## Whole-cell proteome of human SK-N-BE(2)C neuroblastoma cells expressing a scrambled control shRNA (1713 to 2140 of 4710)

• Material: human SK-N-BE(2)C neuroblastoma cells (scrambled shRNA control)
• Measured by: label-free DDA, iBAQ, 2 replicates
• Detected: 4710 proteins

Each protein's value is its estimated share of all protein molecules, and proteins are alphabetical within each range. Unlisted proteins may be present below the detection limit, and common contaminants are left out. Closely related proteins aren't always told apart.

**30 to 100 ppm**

| Gene | Protein |
| --- | --- |
| AAMDC | Mth938 domain-containing protein |
| AATF | Protein AATF |
| ACAD9 | Complex I assembly factor ACAD9, mitochondrial |
| ACBD3 | Golgi resident protein GCP60 |
| ADD1 | Alpha-adducin |
| ADNP | Activity-dependent neuroprotector homeobox protein |
| AGFG1 | Arf-GAP domain and FG repeat-containing protein 1 |
| AGPS | Alkyldihydroxyacetonephosphate synthase, peroxisomal |
| AKAP1 | A-kinase anchor protein 1, mitochondrial |
| AKAP8L | A-kinase anchor protein 8-like |
| AKR7A2 | Aflatoxin B1 aldehyde reductase member 2 |
| ANXA7 | Annexin A7 |
| AP1M1 | AP-1 complex subunit mu-1 |
| AP1S1 | AP-1 complex subunit sigma-1A |
| AP2A2 | AP-2 complex subunit alpha-2 |
| AP2S1 | AP-2 complex subunit sigma |
| AP3M1 | AP-3 complex subunit mu-1 |
| AP3S1 | AP-3 complex subunit sigma-1 |
| APOBEC3C | DNA dC->dU-editing enzyme APOBEC-3C |
| APOOL | MICOS complex subunit MIC27 |
| APP | Amyloid-beta precursor protein |
| ARF5 | ADP-ribosylation factor 5 |
| ARFIP1 | Arfaptin-1 |
| ARPC5L | Actin-related protein 2/3 complex subunit 5-like protein |
| ASAH1 | Acid ceramidase |
| ATG4B | Cysteine protease ATG4B |
| ATP1A3 | Sodium/potassium-transporting ATPase subunit alpha-3 |
| ATP6V0A1 | V-type proton ATPase 116 kDa subunit a 1 |
| ATXN7L3B | Ataxin-7-like protein 3B |
| BCS1L | Mitochondrial chaperone BCS1 |
| BDH1 | D-beta-hydroxybutyrate dehydrogenase, mitochondrial |
| BYSL | Bystin |
| CCAR1 | Cell division cycle and apoptosis regulator protein 1 |
| CDH2 | Cadherin-2 |
| CDK5 | Cyclin-dependent kinase 5 |
| CEP44 | Centrosomal protein of 44 kDa |
| CIAO1 | Probable cytosolic iron-sulfur protein assembly protein CIAO1 |
| CKS2 | Cyclin-dependent kinases regulatory subunit 2 |
| CNDP2 | Cytosolic non-specific dipeptidase |
| CNOT9 | CCR4-NOT transcription complex subunit 9 |
| CNTFR | Ciliary neurotrophic factor receptor subunit alpha |
| COIL | Coilin |
| COMMD3 | COMM domain-containing protein 3 |
| COQ8A | Atypical kinase COQ8A, mitochondrial |
| CORO7 | Coronin-7 |
| CPSF3 | Cleavage and polyadenylation specificity factor subunit 3 |
| CRYZ | Quinone oxidoreductase |
| CSK | Tyrosine-protein kinase CSK |
| CSTF2T | Cleavage stimulation factor subunit 2 tau variant |
| CTNNB1 | Catenin beta-1 |
| CTNND1 | Catenin delta-1 |
| CTSA | Lysosomal protective protein |
| CUL3 | Cullin-3 |
| DAD1 | Dolichyl-diphosphooligosaccharide--protein glycosyltransferase subunit DAD1 |
| DAP3 | Small ribosomal subunit protein mS29 |
| DCK | Deoxycytidine kinase |
| DDX24 | ATP-dependent RNA helicase DDX24 |
| DDX42 | ATP-dependent RNA helicase DDX42 |
| DHCR24 | Delta(24)-sterol reductase |
| DHCR7 | 7-dehydrocholesterol reductase |
| DHX36 | ATP-dependent DNA/RNA helicase DHX36 |
| DIAPH1 | Protein diaphanous homolog 1 |
| DNAJA3 | DnaJ homolog subfamily A member 3, mitochondrial |
| DNAJC2 | DnaJ homolog subfamily C member 2 |
| DNPH1 | 5-hydroxymethyl-dUMP N-hydrolase |
| DNTTIP2 | Deoxynucleotidyltransferase terminal-interacting protein 2 |
| DRAP1 | Dr1-associated corepressor |
| DYNC1LI2 | Cytoplasmic dynein 1 light intermediate chain 2 |
| EHD1 | EH domain-containing protein 1 |
| EIF1AD | Probable RNA-binding protein EIF1AD |
| EIF5B | Eukaryotic translation initiation factor 5B |
| EPN1 | Epsin-1 |
| EXOSC10 | Exosome complex component 10 |
| EXOSC7 | Exosome complex component RRP42 |
| EXOSC9 | Exosome complex component RRP45 |
| FADS2 | Acyl-CoA 6-desaturase |
| FAIM2 | Protein lifeguard 2 |
| FAM107B | Protein FAM107B |
| FAM98A | Protein FAM98A |
| FCF1 | rRNA-processing protein FCF1 homolog |
| FIP1L1 | Pre-mRNA 3'-end-processing factor FIP1 |
| FLAD1 | FAD synthase |
| FLOT1 | Flotillin-1 |
| GAA | Lysosomal alpha-glucosidase |
| GAMT | Guanidinoacetate N-methyltransferase |
| GATAD2B | Transcriptional repressor p66-beta |
| GBA1 | Lysosomal acid glucosylceramidase |
| GBE1 | 1,4-alpha-glucan-branching enzyme |
| GEMIN5 | Gem-associated protein 5 |
| GFPT1 | Glutamine--fructose-6-phosphate aminotransferase [isomerizing] 1 |
| GFUS | GDP-L-fucose synthase |
| GINS3 | DNA replication complex GINS protein PSF3 |
| GLIPR2 | Golgi-associated plant pathogenesis-related protein 1 |
| GLYR1 | Cytokine-like nuclear factor N-PAC |
| GNA11 | Guanine nucleotide-binding protein subunit alpha-11 |
| GNAI1 | Guanine nucleotide-binding protein G(i) subunit alpha-1 |
| GNG4 | Guanine nucleotide-binding protein G(I)/G(S)/G(O) subunit gamma-4 |
| GNL2 | Nucleolar GTP-binding protein 2 |
| GORASP2 | Golgi reassembly-stacking protein 2 |
| GPX7 | Glutathione peroxidase 7 |
| GSPT2 | Eukaryotic peptide chain release factor GTP-binding subunit ERF3B |
| GTF2A1 | Transcription initiation factor IIA subunit 1 |
| GTF2F1 | General transcription factor IIF subunit 1 |
| H2BC26 | Histone H2B type 3-B |
| HARS2 | Histidine--tRNA ligase, mitochondrial |
| HDAC1 | Histone deacetylase 1 |
| HEATR1 | HEAT repeat-containing protein 1 |
| HIBCH | 3-hydroxyisobutyryl-CoA hydrolase, mitochondrial |
| HIKESHI | Protein Hikeshi |
| HLA-A/HLA-H | HLA class I histocompatibility antigen, A alpha chain |
| HM13 | Signal peptide peptidase |
| HSPA4L | Heat shock 70 kDa protein 4L |
| HTATSF1 | 17S U2 SnRNP complex component HTATSF1 |
| IDH3B | Isocitrate dehydrogenase [NAD] subunit beta, mitochondrial |
| ILVBL | 2-hydroxyacyl-CoA lyase 2 |
| IRF2BP2 | Interferon regulatory factor 2-binding protein 2 |
| ISY1 | Pre-mRNA-splicing factor ISY1 homolog |
| IVD | Isovaleryl-CoA dehydrogenase, mitochondrial |
| LAMP1 | Lysosome-associated membrane glycoprotein 1 |
| LETM1 | Mitochondrial proton/calcium exchanger protein |
| LIG3 | DNA ligase 3 |
| LIMD2 | LIM domain-containing protein 2 |
| LSM12 | Protein LSM12 |
| MAGED2 | Melanoma-associated antigen D2 |
| MAX | Protein max |
| MCMBP | Mini-chromosome maintenance complex-binding protein |
| METTL1 | tRNA (guanine-N(7)-)-methyltransferase |
| MFAP1 | Microfibrillar-associated protein 1 |
| MLLT11 | Protein AF1q |
| MMAB | Corrinoid adenosyltransferase MMAB |
| MOB4 | MOB-like protein phocein |
| MPI | Mannose-6-phosphate isomerase |
| MRE11 | Double-strand break repair protein MRE11 |
| MRPL19 | Large ribosomal subunit protein bL19m |
| MRPL21 | Large ribosomal subunit protein bL21m |
| MRPL54 | Large ribosomal subunit protein mL54 |
| MRPL9 | Large ribosomal subunit protein bL9m |
| MRPS14 | Small ribosomal subunit protein uS14m |
| MRPS23 | Small ribosomal subunit protein mS23 |
| MRPS27 | Small ribosomal subunit protein mS27 |
| MRPS33 | Small ribosomal subunit protein mS33 |
| MRPS9 | Small ribosomal subunit protein uS9m |
| MTA2 | Metastasis-associated protein MTA2 |
| MYBBP1A | Myb-binding protein 1A |
| NAA25 | N-alpha-acetyltransferase 25, NatB auxiliary subunit |
| NAT10 | RNA cytidine acetyltransferase |
| NCAPD2 | Condensin complex subunit 1 |
| NCAPG | Condensin complex subunit 3 |
| NCAPH | Condensin complex subunit 2 |
| NDUFA11 | NADH dehydrogenase [ubiquinone] 1 alpha subcomplex subunit 11 |
| NDUFB5 | NADH dehydrogenase [ubiquinone] 1 beta subcomplex subunit 5, mitochondrial |
| NECTIN1 | Nectin-1 |
| NELFE | Negative elongation factor E |
| NOC3L | Nucleolar complex protein 3 homolog |
| NOL10 | Nucleolar protein 10 |
| NOL7 | U3 small nucleolar RNA-associated protein NOL7 |
| NOMO3/NOMO2 | BOS complex subunit NOMO3 |
| NPLOC4 | Nuclear protein localization protein 4 homolog |
| NUBP1 | Cytosolic Fe-S cluster assembly factor NUBP1 |
| NUCB1 | Nucleobindin-1 |
| NUDT9 | ADP-ribose pyrophosphatase, mitochondrial |
| NUP153 | Nuclear pore complex protein Nup153 |
| NUP160 | Nuclear pore complex protein Nup160 |
| NUP205 | Nuclear pore complex protein Nup205 |
| NUP37 | Nucleoporin Nup37 |
| PAPOLA | Poly(A) polymerase alpha |
| PDCD10 | Programmed cell death protein 10 |
| PDLIM4 | PDZ and LIM domain protein 4 |
| PDS5A | Sister chromatid cohesion protein PDS5 homolog A |
| PEF1 | Peflin |
| PELP1 | Proline-, glutamic acid- and leucine-rich protein 1 |
| PICALM | Phosphatidylinositol-binding clathrin assembly protein |
| PIGS | GPI-anchor transamidase component PIGS |
| PIR | Pirin |
| PLPBP | Pyridoxal phosphate homeostasis protein |
| PNPT1 | Polyribonucleotide nucleotidyltransferase 1, mitochondrial |
| POGZ | Pogo transposable element with ZNF domain |
| POLR1G | DNA-directed RNA polymerase I subunit RPA34 |
| POLR2B | DNA-directed RNA polymerase II subunit RPB2 |
| POLR2D | DNA-directed RNA polymerase II subunit RPB4 |
| POLR2E | DNA-directed RNA polymerases I, II, and III subunit RPABC1 |
| POLR2I | DNA-directed RNA polymerase II subunit RPB9 |
| POP7 | Ribonuclease P protein subunit p20 |
| POU2F1 | POU domain, class 2, transcription factor 1 |
| PPP3CA | Protein phosphatase 3 catalytic subunit alpha |
| PRCC | Proline-rich protein PRCC |
| PRCP | Lysosomal Pro-X carboxypeptidase |
| PREB | Guanine nucleotide-exchange factor SEC12 |
| PREPL | Prolyl endopeptidase-like |
| PRKCA | Protein kinase C alpha type |
| PSME3IP1 | PSME3-interacting protein |
| PTDSS1 | Phosphatidylserine synthase 1 |
| PTK7 | Inactive tyrosine-protein kinase 7 |
| PTPA | Serine/threonine-protein phosphatase 2A activator |
| PTPN12 | Tyrosine-protein phosphatase non-receptor type 12 |
| PURA | Transcriptional activator protein Pur-alpha |
| PUS1 | Pseudouridylate synthase 1 homolog |
| PYM1 | Partner of Y14 and mago |
| QPRT | Nicotinate-nucleotide pyrophosphorylase [carboxylating] |
| RAB10 | Ras-related protein Rab-10 |
| RAB13 | Ras-related protein Rab-13 |
| RAB39A | Ras-related protein Rab-39A |
| RAB8A | Ras-related protein Rab-8A |
| RABGGTB | Geranylgeranyl transferase type-2 subunit beta |
| RAC3 | Ras-related C3 botulinum toxin substrate 3 |
| RAD50 | DNA repair protein RAD50 |
| RALA | Ras-related protein Ral-A |
| RANBP3 | Ran-binding protein 3 |
| RAP1A | Ras-related protein Rap-1A |
| RBM10 | RNA-binding protein 10 |
| RCL1 | RNA 3'-terminal phosphate cyclase-like protein |
| RMDN3 | Regulator of microtubule dynamics protein 3 |
| RRP1 | Ribosomal RNA processing protein 1 homolog A |
| SACM1L | Phosphatidylinositol-3-phosphatase SAC1 |
| SARM1 | NAD(+) hydrolase SARM1 |
| SCARB1 | Scavenger receptor class B member 1 |
| SCCPDH | Saccharopine dehydrogenase-like oxidoreductase |
| SCLY | Selenocysteine lyase |
| SCP2 | Sterol carrier protein 2 |
| SDCBP | Syntenin-1 |
| SDF2 | Stromal cell-derived factor 2 |
| SEC61B | Protein transport protein Sec61 subunit beta |
| SELENOI | Ethanolaminephosphotransferase 1 |
| SLC10A4 | Sodium/bile acid cotransporter 4 |
| SLC25A10 | Mitochondrial dicarboxylate carrier |
| SLC25A22 | Mitochondrial glutamate carrier 1 |
| SMARCD1 | SWI/SNF-related matrix-associated actin-dependent regulator of chromatin subfamily D member 1 |
| SMC4 | Structural maintenance of chromosomes protein 4 |
| SMIM20 | Small integral membrane protein 20 |
| SNAP23 | Synaptosomal-associated protein 23 |
| SNRNP27 | U4/U6.U5 small nuclear ribonucleoprotein 27 kDa protein |
| SNW1 | SNW domain-containing protein 1 |
| SOD2 | Superoxide dismutase [Mn], mitochondrial |
| SPC24 | Kinetochore protein Spc24 |
| SQLE | Squalene monooxygenase |
| SQSTM1 | Sequestosome-1 |
| SRPRA | Signal recognition particle receptor subunit alpha |
| SS18L1 | Calcium-responsive transactivator |
| SSU72 | RNA polymerase II subunit A C-terminal domain phosphatase SSU72 |
| STAM | Signal transducing adapter molecule 1 |
| STOM | Stomatin |
| SUCLA2 | Succinate--CoA ligase [ADP-forming] subunit beta, mitochondrial |
| SUCLG2 | Succinate--CoA ligase [GDP-forming] subunit beta, mitochondrial |
| SUPT5H | Transcription elongation factor SPT5 |
| SYP | Synaptophysin |
| TBL2 | Transducin beta-like protein 2 |
| THYN1 | Thymocyte nuclear protein 1 |
| TIA1 | Cytotoxic granule associated RNA binding protein TIA1 |
| TMED2 | Transmembrane emp24 domain-containing protein 2 |
| TMED5 | Transmembrane emp24 domain-containing protein 5 |
| TNPO3 | Transportin-3 |
| TP53I3 | Quinone oxidoreductase PIG3 |
| TRMT6 | tRNA (adenine(58)-N(1))-methyltransferase non-catalytic subunit TRM6 |
| TSNAX | Translin-associated protein X |
| TSR1 | Pre-rRNA-processing protein TSR1 homolog |
| TTC1 | Tetratricopeptide repeat protein 1 |
| TWF2 | Twinfilin-2 |
| UBE2O | (E3-independent) E2 ubiquitin-conjugating enzyme |
| UBXN7 | UBX domain-containing protein 7 |
| UHRF1 | E3 ubiquitin-protein ligase UHRF1 |
| UQCRFS1 | Cytochrome b-c1 complex subunit Rieske, mitochondrial |
| USP7 | Ubiquitin carboxyl-terminal hydrolase 7 |
| UTP14A | U3 small nucleolar RNA-associated protein 14 homolog A |
| UTP4 | U3 small nucleolar RNA-associated protein 4 homolog |
| VASP | Vasodilator-stimulated phosphoprotein |
| VKORC1L1 | Vitamin K epoxide reductase complex subunit 1-like protein 1 |
| WDR5 | WD repeat-containing protein 5 |
| ZNF428 | Zinc finger protein 428 |
| ZPR1 | Zinc finger protein ZPR1 |
| ZW10 | Centromere/kinetochore protein zw10 homolog |

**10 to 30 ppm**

| Gene | Name |
| --- | --- |
| AAAS | Aladin |
| AAMP | Angio-associated migratory cell protein |
| ABCB6 | ATP-binding cassette sub-family B member 6 |
| ACOT1/ACOT2 | Acyl-coenzyme A thioesterase 1 |
| ACOT9 | Acyl-coenzyme A thioesterase 9, mitochondrial |
| ALG5 | Dolichyl-phosphate beta-glucosyltransferase |
| AP1G1 | AP-1 complex subunit gamma-1 |
| ARFGAP1 | ADP-ribosylation factor GTPase-activating protein 1 |
| ARMC1 | Armadillo repeat-containing protein 1 |
| ASF1A | Histone chaperone ASF1A |
| ATAD3B | ATPase family AAA domain-containing protein 3B |
| ATPAF1 | ATP synthase mitochondrial F1 complex assembly factor 1 |
| BCAT2 | Branched-chain-amino-acid aminotransferase, mitochondrial |
| BCKDHA | 2-oxoisovalerate dehydrogenase subunit alpha, mitochondrial |
| BRK1 | Protein BRICK1 |
| C5orf22 | UPF0489 protein C5orf22 |
| CAB39 | Calcium-binding protein 39 |
| CALD1 | Caldesmon |
| CCDC137 | Coiled-coil domain-containing protein 137 |
| CCNB1 | G2/mitotic-specific cyclin-B1 |
| CD2BP2 | CD2 antigen cytoplasmic tail-binding protein 2 |
| CDK11B/CDK11A | Cyclin-dependent kinase 11B |
| CEP41 | Centrosomal protein of 41 kDa |
| CERS2 | Ceramide synthase 2 |
| CHCHD1 | Small ribosomal subunit protein mS37 |
| CLN6 | Ceroid-lipofuscinosis neuronal protein 6 |
| CLTB | Clathrin light chain B |
| CLUH | Clustered mitochondria protein homolog |
| CPOX | Oxygen-dependent coproporphyrinogen-III oxidase, mitochondrial |
| CSNK1A1 | Casein kinase I isoform alpha |
| CSTF3 | Cleavage stimulation factor subunit 3 |
| CUL1 | Cullin-1 |
| CYP51A1 | Lanosterol 14-alpha demethylase |
| DBH | Dopamine beta-hydroxylase |
| DCAF13 | DDB1- and CUL4-associated factor 13 |
| DDX50 | ATP-dependent RNA helicase DDX50 |
| DDX54 | ATP-dependent RNA helicase DDX54 |
| DERL1 | Derlin-1 |
| DNAJA2 | DnaJ homolog subfamily A member 2 |
| DNMT1 | DNA (cytosine-5)-methyltransferase 1 |
| DPF2 | Zinc finger protein ubi-d4 |
| DPP3 | Dipeptidyl peptidase 3 |
| EBF1 | Transcription factor COE1 |
| EIF2AK2 | Interferon-induced, double-stranded RNA-activated protein kinase |
| ELAC2 | Zinc phosphodiesterase ELAC protein 2 |
| EMC1 | ER membrane protein complex subunit 1 |
| EXOSC6 | Exosome complex component MTR3 |
| FHL1 | Four and a half LIM domains protein 1 |
| GAL | Galanin peptides |
| GATC | Glutamyl-tRNA(Gln) amidotransferase subunit C, mitochondrial |
| GCDH | Glutaryl-CoA dehydrogenase, mitochondrial |
| GCLM | Glutamate--cysteine ligase regulatory subunit |
| GEMIN6 | Gem-associated protein 6 |
| GNAQ | Guanine nucleotide-binding protein G(q) subunit alpha |
| GNG5 | Guanine nucleotide-binding protein G(I)/G(S)/G(O) subunit gamma-5 |
| GRK2 | Beta-adrenergic receptor kinase 1 |
| GSTK1 | Glutathione S-transferase kappa 1 |
| GTF3C3 | General transcription factor 3C polypeptide 3 |
| GTF3C4 | General transcription factor 3C polypeptide 4 |
| GTPBP1 | GTP-binding protein 1 |
| H2BC13 | Histone H2B type 1-L |
| HCFC1 | Host cell factor 1 |
| HEXB | Beta-hexosaminidase subunit beta |
| IDE | Insulin-degrading enzyme |
| IMP4 | U3 small nucleolar ribonucleoprotein protein IMP4 |
| ITM2C | Integral membrane protein 2C |
| KIF1A | Kinesin-like protein KIF1A |
| LAS1L | Ribosomal biogenesis protein LAS1L |
| LIN28B | Protein lin-28 homolog B |
| LPCAT1 | Lysophosphatidylcholine acyltransferase 1 |
| LRRC40 | Leucine-rich repeat-containing protein 40 |
| LYPLA2 | Acyl-protein thioesterase 2 |
| MCCC1 | Methylcrotonoyl-CoA carboxylase subunit alpha, mitochondrial |
| MCFD2 | Multiple coagulation factor deficiency protein 2 |
| MDC1 | Mediator of DNA damage checkpoint protein 1 |
| MEMO1 | Protein MEMO1 |
| MEX3A | RNA-binding protein MEX3A |
| MGME1 | Mitochondrial genome maintenance exonuclease 1 |
| MGMT | Methylated-DNA--protein-cysteine methyltransferase |
| MOB1B/MOB1A | MOB kinase activator 1B |
| MRPS18B | Small ribosomal subunit protein mS40 |
| MRPS2 | Small ribosomal subunit protein uS2m |
| MRPS30 | Large ribosomal subunit protein mL65 |
| MRPS31 | Small ribosomal subunit protein mS31 |
| MRRF | Ribosome-recycling factor, mitochondrial |
| MSH6 | DNA mismatch repair protein Msh6 |
| MTHFD1L | Monofunctional C1-tetrahydrofolate synthase, mitochondrial |
| MTX1 | Metaxin-1 |
| NDUFA1 | NADH dehydrogenase [ubiquinone] 1 alpha subcomplex subunit 1 |
| NDUFA7 | NADH dehydrogenase [ubiquinone] 1 alpha subcomplex subunit 7 |
| NDUFB11 | NADH dehydrogenase [ubiquinone] 1 beta subcomplex subunit 11, mitochondrial |
| NHERF1 | Na(+)/H(+) exchange regulatory cofactor NHE-RF1 |
| NOC4L | Nucleolar complex protein 4 homolog |
| NOL9 | Polynucleotide 5'-hydroxyl-kinase NOL9 |
| NUDCD2 | NudC domain-containing protein 2 |
| NUDT3 | Diphosphoinositol polyphosphate phosphohydrolase 1 |
| NUP54 | Nucleoporin p54 |
| NUP85 | Nuclear pore complex protein Nup85 |
| NUP98 | Nuclear pore complex protein Nup98-Nup96 |
| OAS3 | 2'-5'-oligoadenylate synthase 3 |
| ORMDL1/ORMDL2 | ORM1-like protein 1 |
| PAK1IP1 | p21-activated protein kinase-interacting protein 1 |
| PCYT1A | Choline-phosphate cytidylyltransferase A |
| PDE12 | 2',5'-phosphodiesterase 12 |
| PITPNA | Phosphatidylinositol transfer protein alpha isoform |
| PNO1 | RNA-binding protein PNO1 |
| PNPO | Pyridoxine-5'-phosphate oxidase |
| POR | NADPH--cytochrome P450 reductase |
| PPIL3 | Peptidyl-prolyl cis-trans isomerase-like 3 |
| PPP1R8 | Nuclear inhibitor of protein phosphatase 1 |
| PPP3R1 | Calcineurin subunit B type 1 |
| PREP | Prolyl endopeptidase |
| PRKACA | cAMP-dependent protein kinase catalytic subunit alpha |
| PRKAR2B | cAMP-dependent protein kinase type II-beta regulatory subunit |
| PRPF18 | Pre-mRNA-splicing factor 18 |
| PRPF38A | Pre-mRNA-splicing factor 38A |
| PRPF38B | Pre-mRNA-splicing factor 38B |
| PUM1 | Pumilio homolog 1 |
| PVR | Poliovirus receptor |
| RAB1A | Ras-related protein Rab-1A |
| RAB4A | Ras-related protein Rab-4A |
| RAMAC | RNA guanine-N7 methyltransferase activating subunit |
| RCOR1 | REST corepressor 1 |
| RDX | Radixin |
| RHOT2 | Mitochondrial Rho GTPase 2 |
| RING1 | E3 ubiquitin-protein ligase RING1 |
| RLIG1 | RNA ligase 1 |
| RNMT | mRNA cap guanine-N(7) methyltransferase |
| RRP12 | RRP12-like protein |
| SCAMP2 | Secretory carrier-associated membrane protein 2 |
| SCFD1 | Sec1 family domain-containing protein 1 |
| SIGMAR1 | Sigma non-opioid intracellular receptor 1 |
| SLC39A14 | Metal cation symporter ZIP14 |
| SNAP25 | Synaptosomal-associated protein 25 |
| SNAP29 | Synaptosomal-associated protein 29 |
| SNAPIN | SNARE-associated protein Snapin |
| SNX4 | Sorting nexin-4 |
| SSNA1 | Microtubule nucleation factor SSNA1 |
| TATDN1 | Deoxyribonuclease TATDN1 |
| TBCD | Tubulin-specific chaperone D |
| TCOF1 | Treacle protein |
| TFB2M | Dimethyladenosine transferase 2, mitochondrial |
| THOC7 | THO complex subunit 7 |
| TOMM40 | Mitochondrial import receptor subunit TOM40 homolog |
| TP53BP1 | TP53-binding protein 1 |
| TRIAP1 | TP53-regulated inhibitor of apoptosis 1 |
| TXLNA | Alpha-taxilin |
| UBE2G1 | Ubiquitin-conjugating enzyme E2 G1 |
| UQCC2 | Ubiquinol-cytochrome c reductase complex assembly factor 2 |
| USP39 | Ubiquitin carboxyl-terminal hydrolase 39 |
| VGF | Neurosecretory protein VGF |
| VPS25 | Vacuolar protein-sorting-associated protein 25 |
| VPS4A | Vacuolar protein sorting-associated protein 4A |
| VRK1 | Serine/threonine-protein kinase VRK1 |
| YRDC | Threonylcarbamoyl-AMP synthase |
| YTHDF3 | YTH domain-containing family protein 3 |
| ZMPSTE24 | CAAX prenyl protease 1 homolog |
| ZNF512 | Zinc finger protein 512 |